Lipids of the cerebellum in 3-week-old C57BL/6N mice (negative-mode LC-MS)

Cerebella were taken from weaning-age male and female C57BL/6NCrl mice after saline perfusion to clear blood. Lipids were extracted with methanol and methyl tert-butyl ether and measured by reversed-phase LC-MS in negative ion mode, which detects free fatty acids and anionic phospholipids well. At 3 weeks the cerebellum is completing its postnatal development and myelination.

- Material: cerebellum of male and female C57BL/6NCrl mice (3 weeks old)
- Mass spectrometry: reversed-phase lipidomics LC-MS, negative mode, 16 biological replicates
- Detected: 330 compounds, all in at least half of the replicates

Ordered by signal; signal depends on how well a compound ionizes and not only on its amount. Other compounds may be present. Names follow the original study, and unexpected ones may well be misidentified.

- FA 18:0
- PE 18:0_22:6
- Arachidonic acid
- PE 18:0_20:4
- PI 18:0_20:4
- PE P-40:6 or PE O-40:7
- Cer 36:1;O2
- PE 22:4_22:6
- PS 18:0_22:6
- PE O-41:2 or PE P-41:1
- PC 34:1
- GlcCer 18:1;O2/24:1
- Docosahexaenoic acid
- PE P-38:4 or PE O-38:5
- PE P-36:1 or PE O-36:2
- PE O-36:3 or PE P-36:2
- PE P-36:2 or PE O-36:3
- PE P-34:1 or PE O-34:2
- PE O-36:5 or PE P-36:4
- PE 18:1_22:6
- PE O-38:6 or PE P-38:5
- PE 18:1_20:4
- PI 18:1_20:4
- PS 18:1_18:1
- PI 16:0_20:4
- PE 16:0_18:1
- PE 18:1_18:1
- PC 38:6
- PC 36:4
- Cer 38:1;O2
- PE 18:0_22:4
- PE 18:0_18:1
- PE O-40:8 or PE P-40:7
- PS 18:0_18:1
- PG 16:0_18:1
- PE O-38:5 or PE P-38:4
- GlcCer 18:1;O2/22:0
- Cer 42:2;O2
- PC 38:4
- PS 18:0_20:4
- PE O-38:2 or PE P-38:1
- PI 16:0_18:1
- PC 36:2
- PS 22:4_22:6
- PC 34:2
- Linoleic acid
- PI 18:0_22:6
- PS 22:6_22:6
- PE O-40:6 or PE P-40:5
- FA 20:1
- SM 42:2;O2
- PE O-38:3 or PE P-38:2
- PS 16:0_18:1
- PE O-16:0_18:1
- FA 22:4
- PI 16:0_22:6
- PC O-34:2
- PE O-34:1 or PE P-34:0
- PE 18:0_22:5
- SM 38:1;O2
- Cer 34:1;O2
- PE 18:0_20:1
- Arachidic acid
- FA 18:2
- FA 24:0
- LPE 22:6
- PE O-16:0_20:4
- PE O-34:3 or PE P-34:2
- Margaric acid
- PE 18:1_20:1
- OxPS 18:0_20:5+3O
- PE O-39:7 or PE P-39:6
- PE O-18:0_20:4
- FA 9:0
- PE P-38:3 or PE O-38:4
- PE P-40:5 or PE O-40:6
- Palmitoleic acid
- PI 18:0_22:4
- PE O-36:2 or PE P-36:1
- Dihomo-gamma-linolenic acid
- PE 20:3_20:4
- PE O-38:1 or PE P-38:0
- PI 14:0_16:0
- PE 16:0_22:4
- Pentadecylic acid
- PG 22:6_22:6
- Capric acid
- PI 16:0_16:1
- PE O-18:0_18:1
- PG 16:0_16:0
- PE O-36:1 or PE P-36:0
- PE O-40:7 or PE P-40:6
- Behenic acid
- PE 20:4_22:4
- PC O-34:1
- PS 18:0_22:5
- PG 18:0_20:4
- SM 40:1;O2
- PE O-42:7 or PE P-42:6
- PE O-40:2 or PE P-40:1
- PE 18:1_22:4
- PE O-40:3 or PE P-40:2
- Erucic acid
- GlcCer 38:1;O2
- PS 18:0_20:3
- PC 38:2
- PE 20:1_20:4
- OxPE 18:1_20:3+1O
- PE 18:2_20:4
- PC 38:3
- LPE 20:4
- PE 16:0_16:0
- LPC 18:0
- PE 17:0_22:6
- FA 20:2
- PC 40:4
- PE O-32:1 or PE P-32:0
- PG 18:0_18:1
- PE O-32:2 or PE P-32:1
- PE O-40:9 or PE P-40:8
- PI 18:1_22:6
- Nervonic acid
- PG 18:1_18:1
- PE O-18:0_20:1
- SM 36:2;O2
- PS 15:1_18:1
- PE O-42:5 or PE P-42:4
- PS 18:0_20:1
- PG 16:0_20:4
- PE O-38:7 or PE P-38:6
- PE P-40:4 or PE O-40:5
- PE O-18:0_22:4
- PS 40:7
- FA 22:5
- PI 16:0_18:2
- PI 17:0_20:4
- SM 36:0;O2
- PE 34:2
- PS 18:1_20:1
- Cerotic acid
- PE O-40:5 or PE P-40:4
- FA 15:0
- PE O-42:6 or PE P-42:5
- PE O-35:2 or PE P-35:1
- PE O-16:0_22:4
- PS 17:1_18:1
- PE 17:1_20:4
- PI 18:0_18:2
- PE O-42:8 or PE P-42:7
- PI 18:2_20:4
- PI 16:0_20:1
- PS 20:4_22:6
- PS 22:0_18:1
- PI 20:1_20:4
- PE O-37:5 or PE P-37:4
- PE 18:0_24:4
- PE 18:0_20:2
- PE 18:1_20:2 or PE 20:1_18:2
- PE 18:1_18:3
- PE O-40:4 or PE P-40:3
- Cer 42:1;O2
- PS 24:0_18:1
- Cholesterol sulfate
- FA 24:4
- PI 18:0_18:1
- FA 23:0
- PE 22:6_24:6
- FA 17:1
- FA 19:0
- PE O-16:0_16:1
- LPE 22:4
- PE 18:1_22:1
- FA 11:0
- PS 20:1_22:6
- FA 26:1
- PE 16:0_16:1
- PE 24:0_18:1
- PE 34:3
- LPI 18:0
- PS 22:5_22:6
- PS 20:4_20:4
- PG 17:0_18:1
- GlcCer 34:2;O2
- PG 18:0_22:6
- PS O-19:0_18:1
- PE O-18:0_20:0
- PE 18:0_22:1
- SM 42:3;O2
- PE O-18:0_16:0
- Cer 40:2;O2
- PI 16:0_16:0
- PS 18:1_20:3
- PE O-38:4 or PE P-38:3
- FA 24:6
- PE 18:0_24:5
- PE O-40:1 or PE P-40:0
- PI 20:4_20:4
- EPA
- PE 20:0_20:4
- PI 16:0_20:3
- PE O-39:5 or PE P-39:4
- PI O-18:0_20:4
- PG 16:0_22:6
- PE O-16:0_20:0
- PS 16:0_20:4
- PS 17:0_18:1
- PE O-42:3 or PE P-42:2
- FA 21:0
- PG 18:1_20:4
- PE O-36:6 or PE P-36:5
- FA 20:3
- PS 18:1_22:1
- PI 20:3_20:4
- PE O-42:2 or PE P-42:1
- Cer 40:0;O2
- PG 18:1_22:6
- PS 16:0_22:5
- PE 17:1_18:1
- PG 20:4_20:4
- PI 14:0_14:0
- FA 25:0
- PE O-18:0_22:1
- PE O-32:3 or PE P-32:2
- PI 16:0_20:5
- PE O-37:2 or PE P-37:1
- FA 28:0
- PI O-18:1_20:4 or PI P-18:0_20:4
- PE 20:0_22:6
- Cer 34:0;O2
- PE 20:1_20:2 or PE 18:1_22:2
- GlcCer 41:1;O2
- FA 36:0
- PE O-36:4 or PE P-36:3
- PI 20:4_22:6
- PG 20:4_22:6
- PS O-18:1_22:6 or PS P-18:0_22:6
- Cer 34:2;O2
- FA 19:1
- Montanic acid
- FA 32:0
- PS 18:1_24:1
- FA 18:5
- PE O-37:7 or PE P-37:6
- PE 18:1_24:1
- Linolenic acid
- FA 38:0
- PI O-16:0_20:4
- FA 13:0
- PE O-35:3 or PE P-35:2
- LPI 20:4
- FA 22:2
- PE O-33:2 or PE P-33:1
- PA 18:0_18:1
- GM3 36:1;O2
- PE 14:0_22:6
- PE O-37:3 or PE P-37:2
- PE P-39:1 or PE O-39:2
- PE 36:0
- PE 18:0_20:0
- FA 38:6
- PS 41:6
- PI O-16:0_22:6
- PC O-36:4
- PI 18:0_22:5
- PE 19:0_20:4
- LPS 18:0
- FA 24:5
- PA 18:0_20:4
- Physeteric acid
- PI 19:0_20:4
- LPS 22:6
- PG 22:5_22:6
- FA 16:3
- PG 18:1_18:2
- FA 36:4
- PE O-18:0_22:0
- FA 24:2
- PI 16:0_20:0
- PI 17:0_22:6
- PE O-42:4 or PE P-42:3
- PC O-36:5
- Cer 32:1;O2
- FA 22:3
- FAHFA 18:0/9:0
- PE 38:4
- FA 21:1
- FAHFA 18:3/9:0
- SM 37:1;O2
- FAHFA 16:0/9:0
- PE O-17:0_22:6
- PI 14:0_18:2
- PI O-18:2_20:4 or PI P-18:1_20:4
- FA 16:2
- PA 18:1_18:1
- PI 18:0_20:2
- FA 15:1
- PC O-36:2
- Cer 33:1;O2
- PA 16:0_20:4
- SM 41:2
- LPE 22:5
- FA 16:4
- PI 34:3
- PS O-16:0_22:6
- PE O-39:1 or PE P-39:0
- PG 16:0_17:0
- LPG 22:6
- LPI 16:0
- PG 22:4_22:6
- PI 36:3
- LPS 18:1
- PS O-16:1_18:1 or PS P-16:0_18:1
- PE 38:2
- PE O-22:2_22:4 or PE P-22:1_22:4
- FA 26:2
- PE 18:1_19:1
- PI 36:2
- FA 26:5
- PC O-38:5
- LPG 18:1
- FAHFA 18:2/9:0
- PE 23:0_18:1
- PE O-37:1 or PE P-37:0
- FAHFA 9:0/9:0
- FAHFA 16:0/2:0
- FAHFA 18:0/2:0
- PC O-38:4
- FA 18:4
- LPI 22:6
- Cer 40:1;O2

Docosahexaenoic acid (22:6) and arachidonic acid (20:4) are the main polyunsaturated phospholipid side chains, as in PE 18:0_22:6, PE 22:4_22:6, PI 18:0_20:4 and PS 18:0_22:6. Hexosylceramide 18:1;O2/24:1 ranks high and in brain is likely mostly myelin galactosylceramide. The high free stearic and arachidonic acid may partly arise after death through phospholipase activity.